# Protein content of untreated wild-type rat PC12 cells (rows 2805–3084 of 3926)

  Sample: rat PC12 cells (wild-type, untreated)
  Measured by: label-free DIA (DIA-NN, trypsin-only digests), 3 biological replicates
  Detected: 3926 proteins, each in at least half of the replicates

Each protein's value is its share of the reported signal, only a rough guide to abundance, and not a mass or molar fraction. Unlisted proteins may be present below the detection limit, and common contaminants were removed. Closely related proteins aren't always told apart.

Cwc15 (Spliceosome-associated protein CWC15 homolog): 27 ppm; Nrm (Protein phosphatase 1, regulatory subunit 18): 27 ppm; Bpgm (Phosphoglycerate mutase): 27 ppm; Rbms1 (RNA-binding motif, single-stranded-interacting protein 1): 27 ppm; Klhl22 (Kelch-like family member 22): 27 ppm; Kif13b (Kinesin family member 13B): 27 ppm; Dis3l2 (DIS3-like exonuclease 2): 27 ppm; Scyl1 (N-terminal kinase-like protein): 27 ppm; Nup155 (Nucleoporin 155): 27 ppm; Tatdn1 (Deoxyribonuclease TATDN1): 27 ppm; Tut4 (RNA uridylyltransferase): 27 ppm; Vnn1 (Pantetheinase): 27 ppm; Dguok (Deoxyguanosine kinase): 27 ppm; Ppfia1 (PTPRF interacting protein alpha 1): 27 ppm; Kif21a (Kinesin family member 21A): 27 ppm; Vps39 (VPS39 subunit of HOPS complex): 27 ppm; Ilk (Scaffold protein ILK): 27 ppm; Fbxl16 (F-box/LRR-repeat protein 16): 27 ppm; Cks1b (Cyclin-dependent kinases regulatory subunit): 27 ppm; Top1 (DNA topoisomerase 1): 26 ppm; Pcca (Propionyl-CoA carboxylase alpha chain, mitochondrial): 26 ppm; Ehd4 (EH-domain containing 4): 26 ppm.
Ncoa1 (Nuclear receptor coactivator): 26 ppm; Cip2a (Cellular inhibitor of PP2A): 26 ppm; Cd99 (CD99 molecule (Xg blood group)): 26 ppm; Pkn1 (Serine/threonine-protein kinase N1): 26 ppm; Rbm39 (RNA binding motif protein 39): 26 ppm; Prim1 (DNA primase): 26 ppm; Mia3 (MIA SH3 domain ER export factor 3): 26 ppm; Arl6 (ADP-ribosylation factor-like protein 6): 26 ppm; Marcksl1 (MARCKS-related protein): 26 ppm; Mab21l1 (Putative nucleotidyltransferase MAB21L1): 26 ppm; Vps33a (VPS33A core subunit of CORVET and HOPS complexes): 26 ppm; Ndufv2 (NADH dehydrogenase [ubiquinone] flavoprotein 2, mitochondrial): 26 ppm; Ogfod1 (Prolyl 3-hydroxylase OGFOD1): 26 ppm; Prmt7 (Protein arginine N-methyltransferase 7): 26 ppm; Ccz1 (CCZ1 homolog, vacuolar protein trafficking and biogenesis associated): 26 ppm; Ttc5 (Tetratricopeptide repeat protein 5): 26 ppm; Stk26 (non-specific serine/threonine protein kinase): 26 ppm; Man2a1 (Alpha-mannosidase 2): 26 ppm; Nup50 (Nuclear pore complex protein Nup50): 26 ppm; Hnrnph3 (Heterogeneous nuclear ribonucleoprotein H3): 26 ppm; Pou2f1 (POU domain protein): 26 ppm; Bud31 (Protein BUD31 homolog): 26 ppm.
Luc7l1 (LUC7-like): 26 ppm; Ttc3 (E3 ubiquitin-protein ligase TTC3): 26 ppm; Cog4 (Conserved oligomeric Golgi complex subunit 4): 26 ppm; Ppat (Amidophosphoribosyltransferase): 26 ppm; Mms19 (MMS19 nucleotide excision repair protein): 26 ppm; Glg1 (Golgi apparatus protein 1): 26 ppm; Gpnmb (Transmembrane glycoprotein NMB): 26 ppm; Nup214 (Nucleoporin 214): 26 ppm; Sorbs1 (Sorbin and SH3 domain containing 1): 26 ppm; AABR07028748.1 (glyceraldehyde-3-phosphate dehydrogenase (phosphorylating)): 26 ppm; Ctbs (Di-N-acetylchitobiase): 26 ppm; Brap (BRCA1-associated protein): 26 ppm; Bloc1s4 (Biogenesis of lysosomal organelles complex 1 subunit 4): 26 ppm; Ppp6r1 (Protein phosphatase 6, regulatory subunit 1): 26 ppm; Csnk1d (Casein kinase I isoform delta): 25 ppm; Tsc2 (Tuberin): 25 ppm; Gopc (Golgi-associated PDZ and coiled-coil motif-containing protein): 25 ppm; Ube2f (NEDD8-conjugating enzyme UBE2F): 25 ppm; Chd1l (Chromodomain helicase DNA binding protein 1-like): 25 ppm; Pdcd2l (Programmed cell death 2-like): 25 ppm; Ganc (Glucosidase, alpha; neutral C): 25 ppm; Ubap1 (Ubiquitin-associated protein 1): 25 ppm.
Lpl (Lipoprotein lipase): 25 ppm; Rab8a (Ras-related protein Rab-8A): 25 ppm; Camsap2 (Calmodulin-regulated spectrin-associated protein 2): 25 ppm; Ncapd2 (Condensin complex subunit 1): 25 ppm; Gak (Cyclin-G-associated kinase): 25 ppm; Ark2n (Arkadia (RNF111) N-terminal like PKA signaling regulator 2N): 25 ppm; Ppil4 (Peptidyl-prolyl cis-trans isomerase): 25 ppm; Nfs1 (Cysteine desulfurase): 25 ppm; Vps11 (Vacuolar protein sorting-associated protein 11 homolog): 25 ppm; Rif1 (Replication timing regulatory factor 1): 25 ppm; Ranbp6 (Ran-binding protein 6): 25 ppm; Tbcel (Tubulin-specific chaperone cofactor E-like protein): 25 ppm; Zfyve16 (Zinc finger FYVE domain-containing protein 16): 25 ppm; Rprd1a (Regulation of nuclear pre-mRNA domain-containing protein 1A): 25 ppm; Cpox (Oxygen-dependent coproporphyrinogen-III oxidase, mitochondrial): 25 ppm; Ythdf3 (YTH domain-containing family protein): 25 ppm; Nufip2 (Nuclear FMR1 interacting protein 2): 25 ppm; Zwilch (Protein zwilch): 25 ppm; Nxn (Nucleoredoxin): 25 ppm; Morf4l1 (Mortality factor 4-like protein 1): 25 ppm; Cdk7 (Cyclin-dependent kinase 7): 25 ppm; Scyl3 (SCY1 like pseudokinase 3): 25 ppm.
Ipo13 (Importin-13): 25 ppm; Isca2 (Iron-sulfur cluster assembly 2): 25 ppm; Ypel5 (Protein yippee-like): 25 ppm; Rpp40 (Ribonuclease P protein subunit p40): 25 ppm; Pum2 (Pumilio RNA-binding family member 2): 25 ppm; Ints11 (Integrator complex subunit 11): 24 ppm; Klhdc4 (Kelch domain containing 4): 24 ppm; Mnat1 (CDK-activating kinase assembly factor MAT1): 24 ppm; Rab28 (Ras-related protein Rab-28): 24 ppm; Mturn (Maturin): 24 ppm; Esyt1 (Extended synaptotagmin-1): 24 ppm; Ciao2b (Cytosolic iron-sulfur assembly component 2B): 24 ppm; Elavl2 (ELAV-like protein 2): 24 ppm; Cwc27 (Spliceosome-associated protein CWC27 homolog): 24 ppm; Sde2 (UBL fusion protein SDE2): 24 ppm; Atp7a (Copper-transporting ATPase 1): 24 ppm; Tk1 (Thymidine kinase): 24 ppm; Vamp3 (Vesicle-associated membrane protein 3): 24 ppm; Recql (ATP-dependent DNA helicase Q1): 24 ppm; Msrb3 (Peptide-methionine (R)-S-oxide reductase): 24 ppm; Dcaf5 (DDB1 and CUL4 associated factor 5): 24 ppm; Leo1 (RNA polymerase-associated protein LEO1): 24 ppm.
Dop1b (DOP1 leucine zipper like protein B): 24 ppm; Heatr5b (HEAT repeat-containing protein 5B): 24 ppm; Bag4 (BAG cochaperone 4): 24 ppm; Pi4k2a (Phosphatidylinositol 4-kinase type 2-alpha): 24 ppm; Gca (Grancalcin): 23 ppm; Cog3 (Conserved oligomeric Golgi complex subunit 3): 23 ppm; Dsg2 (Desmoglein 2): 23 ppm; Dcaf6 (DDB1- and CUL4-associated factor 6): 23 ppm; Exoc6 (Exocyst complex component 6): 23 ppm; Top2b (DNA topoisomerase 2): 23 ppm; Chm (Rab proteins geranylgeranyltransferase component A 1): 23 ppm; Osbpl2 (Oxysterol-binding protein): 23 ppm; Lsm5 (U6 snRNA-associated Sm-like protein LSm5): 23 ppm; Grk3 (G protein-coupled receptor kinase 3): 23 ppm; Tdrp (Testis development-related protein): 23 ppm; Arid1b (AT-rich interaction domain 1B): 23 ppm; Arrb2 (Beta-arrestin-2): 23 ppm; Rnf220 (E3 ubiquitin-protein ligase RNF220): 23 ppm; Pde4dip (Phosphodiesterase 4D interacting protein): 23 ppm; Wdr18 (WD repeat-containing protein 18): 23 ppm; Rnf187 (E3 ubiquitin-protein ligase RNF187): 23 ppm; Dtd2 (D-aminoacyl-tRNA deacylase 2): 23 ppm.
Fbxw17 (F-box and WD-40 domain protein 17): 23 ppm; Ncaph (Condensin complex subunit 2): 23 ppm; Nckipsd (NCK interacting protein with SH3 domain): 23 ppm; Ubxn6 (UBX domain protein 6): 23 ppm; Crtc1 (CREB-regulated transcription coactivator 1): 23 ppm; Llgl1 (Lethal(2) giant larvae protein homolog 1): 23 ppm; Epn2 (Epsin 2): 23 ppm; Stmn3 (Stathmin): 23 ppm; Mlst8 (Target of rapamycin complex subunit LST8): 23 ppm; Cog2 (Conserved oligomeric Golgi complex subunit 2): 23 ppm; Sergef (Secretion regulating guanine nucleotide exchange factor): 23 ppm; Ina (Alpha-internexin): 23 ppm; Uba1y (E1 ubiquitin-activating enzyme): 23 ppm; Lrrc41 (Leucine-rich repeat-containing protein 41): 23 ppm; Vps45 (Vacuolar protein sorting-associated protein 45): 23 ppm; Spa17 (Sperm surface protein Sp17): 23 ppm; Mthfd1l (Monofunctional C1-tetrahydrofolate synthase, mitochondrial): 23 ppm; Tdp2 (Tyrosyl-DNA phosphodiesterase 2): 23 ppm; Ankhd1 (K Homology domain-containing protein): 23 ppm; Gins4 (DNA replication complex GINS protein SLD5): 23 ppm; Ppp1r8 (Protein phosphatase 1, regulatory subunit 8): 23 ppm; Trafd1 (TRAF-type zinc finger domain-containing protein 1): 23 ppm.
Ctnna2 (Catenin alpha-2): 23 ppm; Cherp (Calcium homeostasis endoplasmic reticulum protein): 22 ppm; Rab23 (Ras-related protein Rab-23): 22 ppm; Vps33b (Vacuolar protein sorting-associated protein 33B): 22 ppm; Rps6ka5 (Ribosomal protein S6 kinase): 22 ppm; Pald1 (Paladin): 22 ppm; Gsdme (Gasdermin E): 22 ppm; Cog1 (Conserved oligomeric Golgi complex subunit 1): 22 ppm; Ppfia3 (Liprin-alpha-3): 22 ppm; Dck (Deoxycytidine kinase): 22 ppm; Snx7 (Sorting nexin 7): 22 ppm; Arl6ip5 (PRA1 family protein 3): 22 ppm; Pdpk1 (3-phosphoinositide-dependent protein kinase 1): 22 ppm; Ptprf (Receptor-type tyrosine-protein phosphatase F): 22 ppm; Acsf3 (Acyl-CoA synthetase family member 3): 22 ppm; Htatip2 (Protein HTATIP2): 22 ppm; Fis1 (Mitochondrial fission 1 protein): 22 ppm; Nolc1 (Nucleolar and coiled-body phosphoprotein 1): 22 ppm; Pank4 (4'-phosphopantetheine phosphatase): 22 ppm; Emc8 (ER membrane protein complex subunit 8): 22 ppm; Dnajc6 (Auxilin): 22 ppm; Fhip1b (FHF complex subunit HOOK-interacting protein 1B): 22 ppm.
Acot11 (Acyl-coenzyme A thioesterase 11): 22 ppm; Pex7 (Peroxin-7): 22 ppm; Ttc4 (Tetratricopeptide repeat domain 4): 22 ppm; Nf1 (Neurofibromin): 22 ppm; Flot2 (Flotillin-2): 22 ppm; Rgs10 (Regulator of G-protein signaling 10): 22 ppm; Pygl (Glycogen phosphorylase, liver form): 22 ppm; Vps13c (Vacuolar protein sorting 13 homolog C): 22 ppm; Arfgap1 (ADP-ribosylation factor GTPase-activating protein 1): 22 ppm; Ppwd1 (peptidylprolyl isomerase): 22 ppm; Spc25 (Kinetochore protein Spc25): 22 ppm; Ak4 (Adenylate kinase 4, mitochondrial): 22 ppm; Dctd (Deoxycytidylate deaminase): 21 ppm; Ss18 (SS18 subunit of BAF chromatin remodeling complex): 21 ppm; Pak4 (non-specific serine/threonine protein kinase): 21 ppm; Sap30bp (SAP30 binding protein): 21 ppm; Inf2 (Inverted formin 2): 21 ppm; Ubac1 (Ubiquitin-associated domain-containing protein 1): 21 ppm; Pls1 (Plastin 1): 21 ppm; Zc3hav1 (Zinc finger CCCH-type antiviral protein 1): 21 ppm; Clasp1 (Cytoplasmic linker associated protein 1): 21 ppm; Naaa (N-acylethanolamine-hydrolyzing acid amidase): 21 ppm.
Rabgef1 (RAB guanine nucleotide exchange factor 1): 21 ppm; Mifl2 (Macrophage migration inhibitory factor): 21 ppm; Tmed10 (Transmembrane emp24 domain-containing protein 10): 21 ppm; Rbck1 (RanBP-type and C3HC4-type zinc finger-containing protein 1): 21 ppm; Cnot7 (poly(A)-specific ribonuclease): 21 ppm; Flad1: 21 ppm; Acadvl (Very long-chain specific acyl-CoA dehydrogenase, mitochondrial): 21 ppm; Cnot3 (CCR4-NOT transcription complex, subunit 3): 21 ppm; Mical3 (F-actin monooxygenase): 21 ppm; Wdr37 (WD repeat-containing protein 37): 21 ppm; Iscu (Iron-sulfur cluster assembly enzyme ISCU): 21 ppm; Gigyf2 (GRB10 interacting GYF protein 2): 21 ppm; Ssbp1 (Single-stranded DNA-binding protein, mitochondrial): 21 ppm; C5h1orf122 (Similar to human chromosome 1 open reading frame 122): 21 ppm; Creb1 (Cyclic AMP-responsive element-binding protein 1): 21 ppm; Pgf (Placenta growth factor): 21 ppm; Stat5a (Signal transducer and activator of transcription): 21 ppm; Ift81 (Intraflagellar transport protein 81 homolog): 21 ppm; Cox5a (Cytochrome c oxidase subunit 5A, mitochondrial): 21 ppm; Tsfm (Elongation factor Ts, mitochondrial): 21 ppm; Gabarap (Gamma-aminobutyric acid receptor-associated protein): 21 ppm; Wdfy1 (WD repeat and FYVE domain-containing protein 1): 21 ppm.
Tmed8 (GOLD domain-containing protein): 21 ppm; Shoc2 (Leucine-rich repeat protein SHOC-2): 21 ppm; Q6AY72 (UPF0449 protein C19orf25 homolog): 21 ppm; Rhog (Rho-related GTP-binding protein RhoG): 21 ppm; Dmd (Dystrophin): 21 ppm; Sil1 (Nucleotide exchange factor SIL1): 21 ppm; Dhx58 (RNA helicase): 21 ppm; Cnpy4 (Canopy FGF signaling regulator 4): 21 ppm; Pam (Peptidylglycine alpha-amidating monooxygenase): 21 ppm; Casc3 (Protein CASC3): 21 ppm; Mccc2 (Methylcrotonoyl-CoA carboxylase beta chain, mitochondrial): 21 ppm; Epb41 (Protein 4.1): 21 ppm; Ppil2 (Peptidylprolyl isomerase like 2): 21 ppm; Poglut3 (Protein O-glucosyltransferase 3): 21 ppm; Prkab1 (5'-AMP-activated protein kinase subunit beta-1): 20 ppm; Klhdc2 (Kelch domain-containing protein 2): 20 ppm; Pmvk (Phosphomevalonate kinase): 20 ppm; Rtf1 (RNA polymerase-associated protein RTF1 homolog): 20 ppm; Gcdh (Glutaryl-CoA dehydrogenase, mitochondrial): 20 ppm; Osbpl11 (Oxysterol-binding protein): 20 ppm; Nudt1 (Oxidized purine nucleoside triphosphate hydrolase): 20 ppm; Ppp6r2 (Protein phosphatase 6, regulatory subunit 2): 20 ppm.
Smc1a (Structural maintenance of chromosomes protein 1A): 20 ppm; Rbbp5 (Retinoblastoma-binding protein 5): 20 ppm; Ahi1 (Jouberin): 20 ppm; Trir (Telomerase RNA component interacting RNase): 20 ppm; Igfbp2 (Insulin-like growth factor-binding protein 2): 20 ppm; Zfyve19 (Zinc finger FYVE-type containing 19): 20 ppm; Ank2 (Ankyrin 2): 20 ppm; Gspt2 (G1 to S phase transition 2): 20 ppm; Unk (Unk zinc finger): 20 ppm; Crbn (Protein cereblon): 20 ppm; Trappc13 (Trafficking protein particle complex subunit 13): 20 ppm; Pnma2 (PNMA family member 2): 20 ppm; Cnn2 (Calponin): 20 ppm; Mkln1 (Muskelin): 20 ppm; Ankmy2 (Ankyrin repeat and MYND domain-containing protein 2): 20 ppm; Ogdhl (2-oxoglutarate dehydrogenase-like, mitochondrial): 20 ppm; Pi4kb (Phosphatidylinositol 4-kinase beta): 20 ppm; Fkbp10 (peptidylprolyl isomerase): 20 ppm; Pafah2 (Platelet-activating factor acetylhydrolase 2, cytoplasmic): 20 ppm; Q6AXM9 (RNA ligase 1): 20 ppm; Poglut1 (Protein O-glucosyltransferase 1): 20 ppm; Commd8 (COMM domain containing 8): 20 ppm.
Tmed7 (Transmembrane emp24 domain-containing protein 7): 20 ppm; Ccdc115 (Vacuolar ATPase assembly protein VMA22): 20 ppm; Smc3 (Structural maintenance of chromosomes protein 3): 20 ppm; Riok3 (Serine/threonine-protein kinase RIO3): 20 ppm; Parp9 (Poly (ADP-ribose) polymerase family, member 9): 20 ppm; Cgref1 (Cell growth regulator with EF hand domain protein 1): 20 ppm; Gcc2 (GRIP and coiled-coil domain-containing protein 2): 20 ppm; Ldb1 (LIM domain binding 1): 20 ppm; Map2k2 (Dual specificity mitogen-activated protein kinase kinase 2): 20 ppm; Ccdc25 (Coiled-coil domain-containing protein 25): 20 ppm; Gnai2 (Guanine nucleotide-binding protein G(i) subunit alpha-2): 20 ppm; Rnf40 (E3 ubiquitin-protein ligase BRE1B): 20 ppm; Scg3 (Secretogranin-3): 20 ppm; Nmi (N-myc (and STAT) interactor): 20 ppm; Pabir2 (PABIR family member 2): 20 ppm; Ep300 (histone acetyltransferase): 20 ppm.